# TCDM_06598, Retrotransposon hot spot (RHS) protein in Trypanosoma cruzi

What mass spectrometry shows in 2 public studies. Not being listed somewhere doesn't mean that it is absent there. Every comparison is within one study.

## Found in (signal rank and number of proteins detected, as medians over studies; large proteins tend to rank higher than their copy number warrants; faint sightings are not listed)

- cultured cells  rank 890 of 3400 (2 studies, 800 to 980)
- cultured cells (Trypanosoma cruzi with Rattus norvegicus)  rank 1600 of 3100 (1 study)

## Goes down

- metacyclic trypomastigotes vs epimastigotes, in Trypanosoma cruzi Sylvio X10 metacyclic trypomastigotes purified from culture vs Trypanosoma cruzi Sylvio X10 epimastigotes from axenic culture: 2.2x (n=4)
- amastigotes vs epimastigotes, in Trypanosoma cruzi Sylvio X10 amastigotes purified from infected H9-C2 cardiomyocyte cultures vs Trypanosoma cruzi Sylvio X10 epimastigotes from axenic culture: 2.2x (n=4)
- cell-derived trypomastigotes vs epimastigotes, in Trypanosoma cruzi Sylvio X10 cell culture-derived trypomastigotes from infected H9-C2 cardiomyocyte cultures vs Trypanosoma cruzi Sylvio X10 epimastigotes from axenic culture: 3x (n=4)